# mrps-31, Small ribosomal subunit protein mS31, Caenorhabditis elegans

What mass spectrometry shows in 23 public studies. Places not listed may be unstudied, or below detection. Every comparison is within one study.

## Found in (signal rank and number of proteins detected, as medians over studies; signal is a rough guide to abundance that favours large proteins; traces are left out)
gonad  no. 920 of 2500 (1 study)
whole animal  no. 1600 of 5000 (3 studies, 730 to 1600)
larva  no. 1300 of 3300 (1 study)
young adult  no. 1600 of 5200 (2 studies, 1400 to 1900)
L4 larva  no. 1900 of 6000 (1 study)
whole body  no. 1800 of 5100 (7 studies, 1200 to 3900)
whole organism  no. 2000 of 4100 (6 studies, 1300 to 2300)
dauer larva  no. 2000 of 3100 (1 study)

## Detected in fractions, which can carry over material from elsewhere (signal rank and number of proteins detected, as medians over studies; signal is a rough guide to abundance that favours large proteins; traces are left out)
L4 larva, mitochondria  no. 1500 of 5900 (1 study)

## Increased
whole daf-2(e1370) mutant Caenorhabditis elegans larvae; L3 larvae (exiting dauer) vs dauer larvae: 4.5-fold (n=3)
insoluble fraction of lysate from non-synchronized hsp-17 deletion Caenorhabditis elegans heated at 37 °C; added Hsp16.2 vs no added chaperone: 5.3-fold (n=4)
insoluble fraction of lysate from non-synchronized hsp-17 deletion Caenorhabditis elegans heated at 37 °C; added Sip1 vs no added chaperone: 1.9-fold (n=4)

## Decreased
single whole adult Caenorhabditis elegans worms; adult day 10 vs adult day 1: 1.9-fold (n=10)
soluble fraction of lysate from non-synchronized hsp-17 deletion Caenorhabditis elegans heated at 37 °C; added Hsp17 vs no added chaperone: 1.6-fold (n=4)
whole adult C. elegans worms; day 5 vs day 1 of adulthood, wild type: 1.9-fold (n=4)

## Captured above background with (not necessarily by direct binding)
oligo(dT) pull-downs from young adult wild-type Caenorhabditis elegans worms; UV-crosslinked vs non-crosslinked oligo(dT) capture, wild type: quantified only in WT crosslinked (n=2)
oligo(dT) pull-downs from young adult vhl-1(ok161) mutant Caenorhabditis elegans worms; UV-crosslinked vs non-crosslinked oligo(dT) capture, vhl-1(ok161) mutant: 15-fold (n=2)
streptavidin pull-downs from young adult Caenorhabditis elegans with transgenes expressed in body wall muscle; UNC-45-miniTurbo proximity labelling vs muscle cytosolic TurboID: quantified only in UNC-45 miniTurbo (n=5)

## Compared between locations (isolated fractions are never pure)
Caenorhabditis elegans; gonad vs intestine, single-worm tissue: 4.7-fold higher (n=6)
Caenorhabditis elegans; gonad vs intestine: 4-fold higher (n=3)